Odr4 (Protein odr-4 homolog) in Mus musculus [Q4PJX1]

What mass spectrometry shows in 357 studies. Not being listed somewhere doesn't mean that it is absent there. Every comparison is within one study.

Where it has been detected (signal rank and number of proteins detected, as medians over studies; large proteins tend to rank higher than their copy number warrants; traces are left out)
Paneth cells (Mus musculus with Salmonella enterica) — no. 410 of 4600 (1 study)
Paneth cells — no. 440 of 4600 (1 study)
pancreas — no. 860 of 7000 (3 studies, 600 to 1200)
lung neutrophils — no. 920 of 4200 (1 study)
visceral adipose tissue — no. 1400 of 8700 (1 study)
intestinal organoids — no. 1000 of 4600 (1 study)
subcutaneous adipose tissue — no. 1500 of 8700 (1 study)
blood myeloid cells — no. 1400 of 6000 (1 study)
N9 microglia — no. 1600 of 6300 (1 study)
gastric epithelial cells — no. 1300 of 4400 (1 study)
brain endothelial cells — no. 1900 of 7200 (1 study)
colon epithelial cells — no. 1700 of 5800 (4 studies, 1100 to 2800)
lung fibroblasts — no. 1900 of 7100 (1 study)
spinal cord macrophages — no. 2200 of 8400 (1 study)
kidney tubules — no. 1900 of 6100 (2 studies, 1800 to 2000)
submandibular gland — no. 1500 of 3900 (1 study)
cecum — no. 1600 of 4200 (1 study)
thoracic aorta — no. 2300 of 7900 (1 study)
lacrimal gland — no. 990 of 1500 (1 study)
hepatocytes — no. 2100 of 6600 (3 studies, 2000 to 2200)
saliva — no. 1400 of 2700 (1 study)
NSC-34 cells — no. 2100 of 6300 (1 study)
splenic red pulp macrophages — no. 2200 of 6400 (1 study)
diaphragm — no. 2200 of 6100 (1 study)
Neuro-2a cells — no. 2300 of 6900 (3 studies, 2000 to 2800)
cultured microglia — no. 2400 of 7000 (1 study)
prostate — no. 1600 of 3100 (2 studies, 1200 to 1900)
quadriceps muscle — no. 1800 of 4000 (3 studies, 1200 to 2700)
gonadal white adipocytes — no. 2600 of 7600 (1 study)
J774A.1 cells — no. 2300 of 5900 (1 study)
calvarial osteoblasts — no. 2100 of 4800 (1 study)
lymph node fibroblastic reticular cells — no. 1600 of 2800 (1 study)
pericytes — no. 2100 of 5000 (1 study)
nucleus pulposus — no. 2000 of 4300 (1 study)
activated CD4+ T cells — no. 2100 of 4600 (2 studies, 1800 to 2300)
fibroblasts — no. 2700 of 7900 (1 study)
dorsal root ganglion — no. 2700 of 7900 (3 studies, 1000 to 2900)
ML-1 cells — no. 2600 of 7000 (1 study)
cortical astrocytes — no. 2500 of 6500 (1 study)
tenocytes — no. 2400 of 6200 (1 study)
sublingual gland — no. 1900 of 3900 (1 study)
pancreatic islets — no. 2700 of 7200 (4 studies, 2100 to 3800)
small intestine epithelium — no. 2200 of 4900 (1 study)
cancer-associated fibroblasts — no. 2400 of 5500 (1 study)
cardiac endothelial cells — no. 1500 of 2100 (1 study)
heart left ventricle — no. 2300 of 5100 (1 study)
bone marrow-derived macrophages — no. 2500 of 6200 (8 studies, middle half 2400 to 2700)
peritoneal macrophages — no. 2700 of 6800 (1 study)
microglia — no. 2500 of 6100 (8 studies, middle half 2100 to 3700)
2-cell embryo — no. 1500 of 2200 (1 study)
IMG microglial cells — no. 3000 of 7700 (2 studies, 2700 to 3200)
intestinal epithelial cells — no. 2900 of 7300 (1 study)
hepatoma cells — no. 3100 of 8600 (1 study)
liver — no. 2500 of 5300 (66 studies, middle half 2000 to 2800)
ileum — no. 2700 of 6100 (1 study)
B cells — no. 2800 of 6800 (2 studies, 2300 to 3400)
NIH-3T3 cells — no. 2800 of 6800 (2 studies, 2300 to 3300)
neural progenitor cells — no. 2700 of 6300 (1 study)
alveolar type 2 cells — no. 2100 of 3700 (1 study)
C2C12 cells — no. 2700 of 6100 (2 studies, 2500 to 2900)
primary hepatocytes — no. 2500 of 4900 (2 studies, 2300 to 2600)
primary neurons — no. 3400 of 9200 (1 study)
liver-recruited macrophages — no. 2400 of 4600 (1 study)
C2C12 myotubes — no. 2500 of 4700 (2 studies, 1700 to 3200)
macrophages — no. 2700 of 5500 (2 studies, 2500 to 2900)
adipose tissue — no. 2900 of 6500 (1 study)
immortalized bone marrow-derived macrophages — no. 2900 of 6300 (1 study)
podocytes — no. 3100 of 7400 (1 study)
late 2-cell embryo — no. 2600 of 5200 (2 studies, 2400 to 2800)
mini-oocytes — no. 2800 of 6000 (1 study)
right atrium — no. 2700 of 5500 (1 study)
sperm — no. 2400 of 4200 (3 studies, 1800 to 2400)
lens — no. 2100 of 3100 (2 studies)
oocytes — no. 2300 of 3700 (3 studies, 2100 to 2300)
sciatic nerve — no. 3200 of 7000 (3 studies, 1300 to 4000)
AML cells — no. 2800 of 5600 (1 study)
left atrium — no. 2800 of 5500 (1 study)
glomeruli — no. 3800 of 9700 (1 study)
MII oocytes — no. 2800 of 5200 (2 studies, 2500 to 3100)
pancreatic cancer cells — no. 3300 of 7100 (1 study)
epididymal white adipose tissue — no. 3100 of 6200 (3 studies, 2400 to 3800)
kidney — no. 3000 of 6000 (15 studies, middle half 2300 to 3600)
proximal colon — no. 3000 of 5900 (1 study)
pancreatic cancer organoids — no. 2800 of 5100 (1 study)
BMA3.1A7 cells — no. 2900 of 5500 (1 study)
full-grown oocytes — no. 2600 of 4200 (1 study)
Y1 cells — no. 2300 of 3400 (1 study)
skeletal muscle — no. 2600 of 4200 (4 studies, 1400 to 4200)
colon — no. 3600 of 8200 (4 studies, 2700 to 4700)
intestine — no. 3500 of 7600 (3 studies, 2800 to 3900)
stomach — no. 3500 of 7700 (3 studies, 2400 to 3900)
Hoxb8-derived macrophages — no. 2900 of 5100 (2 studies, 2800 to 2900)
distal colon — no. 3100 of 6000 (1 study)
RAW264.7 cells — no. 2900 of 5300 (3 studies, 2700 to 3100)
small intestine — no. 3100 of 6000 (2 studies, 2900 to 3300)
BV-2 cells — no. 3200 of 6200 (3 studies, 2200 to 4200)
lineage-negative bone marrow cells — no. 2500 of 4000 (1 study)
MutuDC cells — no. 3200 of 6400 (1 study)
hippocampus — no. 3500 of 7300 (7 studies, 780 to 4700)
spleen B cells — no. 3100 of 5900 (2 studies, 3100 to 3200)
gastrocnemius muscle — no. 2800 of 4700 (2 studies, 2700 to 2900)
colon epithelium (Mus musculus with Citrobacter rodentium) — no. 3200 of 6300 (1 study)
late 1-cell embryo — no. 3000 of 5200 (2 studies, 2700 to 3200)
bEnd.3 cells — no. 3100 of 5600 (1 study)
soleus muscle — no. 2900 of 5100 (2 studies, 2600 to 3200)
hematopoietic progenitor cells — no. 3300 of 6600 (1 study)
Th17 cells — no. 3200 of 6000 (1 study)
MH22a cells — no. 3300 of 6300 (1 study)
preosteoclasts — no. 3100 of 5600 (1 study)
retina — no. 3400 of 6700 (4 studies, 2300 to 5200)
forebrain excitatory neurons — no. 2800 of 4700 (1 study)
primary myoblasts — no. 3000 of 5000 (2 studies, 2700 to 3300)
AML12 cells — no. 3100 of 5600 (2 studies, 2500 to 3700)
cerebellum — no. 3400 of 6700 (4 studies, 3200 to 3700)
Hoxb8-derived neutrophils — no. 2600 of 3900 (1 study)
Hoxb8 progenitor cells — no. 2900 of 4800 (1 study)
liver sinusoidal endothelial cells — no. 3400 of 6500 (1 study)
striatum — no. 3600 of 7200 (4 studies, 3500 to 4900)
prefrontal cortex — no. 3200 of 5600 (2 studies)
heart — no. 3200 of 5500 (9 studies, middle half 2900 to 3800)
CD4+ T cells — no. 3600 of 7100 (3 studies, 3600 to 4100)
GT1-7 cells — no. 2800 of 4200 (1 study)
thalamus — no. 4000 of 8800 (1 study)
lung adenocarcinoma cells — no. 3200 of 5500 (1 study)
mast cells — no. 3500 of 6600 (1 study)
right ventricle — no. 3100 of 5000 (2 studies, 3000 to 3100)
Th2 cells — no. 3700 of 7200 (2 studies, 3200 to 4100)
Hepa 1-6 cells — no. 3800 of 7800 (1 study)
brain — no. 3600 of 6900 (16 studies, middle half 3300 to 4200)
Pfa1 cells — no. 2800 of 4100 (1 study)
cultured hippocampal neurons — no. 2900 of 4400 (1 study)
midbrain — no. 3100 of 5100 (1 study)
marginal zone B cells — no. 3100 of 4900 (1 study)
splenic marginal zone B cells — no. 3100 of 4900 (1 study)
brown adipose tissue — no. 3500 of 6100 (3 studies, 2000 to 3500)
left ventricle — no. 3200 of 5100 (2 studies, 3100 to 3400)
CD8+ T cells — no. 3800 of 6900 (8 studies, middle half 2700 to 4100)
Ba/F3 cells — no. 3500 of 5700 (1 study)
cytotoxic T cells — no. 3700 of 6600 (5 studies, 3400 to 4000)
spleen — no. 4200 of 8200 (6 studies, 3400 to 4800)
embryonic fibroblasts — no. 3800 of 6800 (14 studies, middle half 3300 to 4200)
pancreatic epithelial cells — no. 3400 of 5400 (1 study)
cardiomyocytes — no. 3500 of 5800 (2 studies, 3400 to 3700)
spinal cord neural stem cells — no. 3400 of 5400 (1 study)
glomerulus — no. 4000 of 7200 (2 studies, 3700 to 4300)
lymph node T cells — no. 3900 of 7000 (1 study)
hippocampal neurons — no. 4000 of 7300 (2 studies, 3600 to 4500)
LLC cells — no. 3500 of 5500 (1 study)
cerebral cortex — no. 4100 of 7200 (3 studies, 4100 to 4400)
cortical neurons — no. 3900 of 6500 (4 studies, 3300 to 4800)
muscle stem cells — no. 4000 of 6900 (1 study)
immortalized macrophages — no. 3400 of 4900 (1 study)
lung — no. 4000 of 6800 (10 studies, middle half 3800 to 4300)
kidney glomerulus — no. 4600 of 8800 (1 study)
T cells — no. 4200 of 7400 (1 study)
lung tumor — no. 3700 of 5500 (1 study)
activated B cells — no. 4300 of 7800 (2 studies, 4300 to 4400)
gonadal adipose tissue — no. 4000 of 6400 (1 study)
ovary — no. 3900 of 5900 (1 study)
MIN6 cells — no. 4600 of 8300 (1 study)
thymus — no. 4500 of 8000 (1 study)
blood progenitor cells — no. 4600 of 8300 (1 study)
spinal cord stem cell cultures — no. 4500 of 7700 (1 study)
γδT17 cells — no. 4000 of 6100 (1 study)
subcutaneous white adipose tissue — no. 4100 of 6100 (3 studies, 3500 to 4600)
small cell lung cancer cells — no. 4000 of 5700 (1 study)
hypothalamus — no. 4300 of 6700 (4 studies, 3000 to 4600)
bone marrow inflammatory monocytes — no. 4500 of 6700 (1 study)
testis — no. 5400 of 9600 (2 studies)
anterior presomitic mesoderm — no. 4800 of 7500 (1 study)
cortex — no. 4500 of 6700 (1 study)
large intestine — no. 4800 of 7300 (1 study)
embryonic stem cells — no. 4800 of 7200 (4 studies, 2500 to 5600)
somites — no. 4900 of 7500 (1 study)
forebrain — no. 5000 of 7600 (1 study)

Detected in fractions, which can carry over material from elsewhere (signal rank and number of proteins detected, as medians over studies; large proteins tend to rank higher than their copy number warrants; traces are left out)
bone marrow, membranes — no. 840 of 8900 (1 study)
hippocampus, P2 membrane fraction — no. 520 of 2900 (1 study)
intestine, integral membranes — no. 430 of 1900 (1 study)
spleen, integral membranes — no. 590 of 2200 (1 study)
small intestinal epithelial cells, membranes — no. 1100 of 6400 (1 study)
J774 macrophages, light membranes — no. 920 of 3100 (1 study)
mesothelial cells, membranes — no. 1500 of 6000 (1 study)
heart left ventricle, soluble fraction — no. 1500 of 5500 (1 study)
liver, nuclear extract — no. 1900 of 6500 (1 study)

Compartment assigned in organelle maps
endoplasmic reticulum and golgi apparatus — E14TG2a cells
endoplasmic reticulum — cortical neurons

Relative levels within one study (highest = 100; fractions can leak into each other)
right atrium 100, left atrium 98, right ventricle 60, left ventricle 41
kidney 100, liver 100, brain 46
kidney 100, lung 23, spleen 15, thymus 7
sciatic nerve 100, dorsal root ganglion 36, dorsal spinal cord 25, paw skin 13
fractions of 4T1 cells: 2800 g pellet 100, blebbisomes 78, motile vesicles 46, large extracellular vesicles 39, down to small extracellular vesicles 8

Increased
anti-CD40 + IL-4 (40 h) vs naive [B cells purified from lymph nodes of adult C57BL/6 mice]: 1.8x (n=3)
anti-IgM + anti-CD40 + IL-4 (40 h) vs naive [B cells purified from lymph nodes of adult C57BL/6 mice]: 1.5x (n=3)
anti-IgM + IL-4 (40 h) vs naive [B cells purified from lymph nodes of adult C57BL/6 mice]: 1.5x (n=3)
sorafenib vs DMSO [C2C12 mouse myotubes]: 2.1x (n=3)
Beng50 vs untreated, wild-type cells [cultured mouse cells with wild-type ZNG1]: quantified only in WT Beng50 (n=4)
2i + LIF medium vs serum + LIF medium [46C mouse embryonic stem cells]: 1.6x (n=2)
Rbm20-R636Q homozygous (DCM) vs wild type, both given PBS [hearts of mice]: 1.3x (n=4)
differentiated enterocyte-like state (Wnt inhibition with IWP-2) vs crypt-like state (Wnt stimulation with CHIR99021) [mini-gut organoids grown from mouse Lgr5+ intestinal stem cells in Matrigel]: 2.6x (n=3)
differentiated (Wnt inhibition, IWP-2) vs crypt-like (Wnt stimulation, CHIR99021) [mini-gut organoids grown in Matrigel from mouse Lgr5+ intestinal stem cells]: 2.5x (n=3)
4 weeks vs 1 week of age [kidney of C57BL/6J mice]: 1.6x (n=10)
DEN-induced tumor vs saline-treated liver [mitochondria isolated from liver of adult C3H/HeJ mice]: 3x (n=8)
DEN-induced tumor vs nontumor tissue of DEN-treated mice [mitochondria isolated from liver of adult C3H/HeJ mice]: 2.9x (n=9)
hepatocyte-specific Atg7 knockout vs control [cytoplasmic fraction of livers from 3-month-old C57BL/6 mice]: 2.2x
hepatocyte Atg7 knockout with p62 S351A vs control [cytoplasmic fraction of livers from 3-month-old C57BL/6 mice]: 1.9x
hepatocyte Atg7 knockout with p62 T352A vs control [cytoplasmic fraction of livers from 3-month-old C57BL/6 mice]: 1.8x
postnatal day 15 vs day 10 [oocytes isolated from mouse ovaries]: 1.6x (n=6)
beta-cell Vps41 knockout vs floxed control [pancreatic islets of female mice]: 1.5x (n=3)
24 h 2D culture of primary hepatocytes vs whole liver [primary hepatocytes isolated from liver of adult male C57BL/6NTac mice and 2D-cultured vs liver of adult male C57BL/6NTac mice]: 3.2x (n=8)
zygotene vs leptotene spermatocytes [sorted male germ cells from mouse testis]: 3.8x (n=3)

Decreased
medium from Atg7 knockout adipocytes vs medium from wild type adipocytes, both on high-fat diet [medium conditioned for 24 h by gonadal white adipose tissue adipocytes from high-fat-diet-fed mice]: 1.8x (n=4)
30% caloric restriction vs ad libitum feeding, both with vehicle [kidney of adult male C57Bl6 mice]: quantified only in ad libitum (n=5)
ethanol vs untreated, in Bbs4 knockout cells [mouse kidney medullary (KM) cells]: quantified only in Bbs4 KO untreated (n=3)
Apc/Smad4 intestinal cancer cachexia vs wild-type littermates, females [liver of C57BL/6N-background mice]: 1.6x (n=2)
Apc/Smad4 intestinal cancer cachexia vs wild-type littermates, males [liver of C57BL/6N-background mice]: 1.4x (n=2)
postnatal day 5 vs day 2 [oocytes isolated from mouse ovaries]: 1.9x (n=6)

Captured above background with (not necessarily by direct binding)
Smarca5-FLAG pull-down vs untagged wild-type control pull-down [anti-FLAG pull-downs from nuclear lysates of mouse embryonic stem cells]: 2.1x (n=3)

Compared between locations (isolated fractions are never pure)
MoVes vs small EVs [extracellular vesicles from mouse 4T1 breast cancer cells]: 4.9x higher (n=3)
kidney vs brain [Mus musculus]: 2.2x higher (n=2)
kidney vs brain [Mus musculus]: 1.3x higher (n=2)
kidney vs liver, ZT4 [Mus musculus nuclear extract]: 1.6x lower (n=3)
kidney vs liver, ZT7 [Mus musculus nuclear extract]: 2.3x lower (n=3)
left atrium vs left ventricle [heart tissue of mice]: 2.3x higher (n=3)
Lgr5-high cells vs Lgr5-low cells [Mus musculus]: 1.6x lower (n=12)
liver vs brain [Mus musculus]: 2.2x higher (n=2)
liver vs brain [Mus musculus]: 1.6x higher (n=2)
lung vs kidney [Mus musculus]: 4.9x lower (n=3)
lung vs liver, ZT7 [Mus musculus nuclear extract]: 2.6x lower (n=3)
nucleus vs cytosol [mouse neural stem cells]: 2.1x higher (n=4)
pDC vs cDC1 [Mus musculus]: 1.8x higher (n=4)
right atrium vs right ventricle [heart tissue of mice]: 1.6x higher (n=3)